# Pgf Placenta growth factor, Rattus norvegicus [Q63434]

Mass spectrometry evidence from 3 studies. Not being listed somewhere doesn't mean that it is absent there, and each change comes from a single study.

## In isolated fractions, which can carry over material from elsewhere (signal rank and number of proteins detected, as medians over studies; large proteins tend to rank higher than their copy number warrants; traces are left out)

  cultured neuronal cells, culture medium  no. 150 of 2900 (1 study)
  PC12 cells, culture medium  no. 440 of 1900 (1 study)

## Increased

  VAMP7 knockout vs wild type [secreted proteins in the culture medium of rat PC12 cells]: 11-fold (n=3)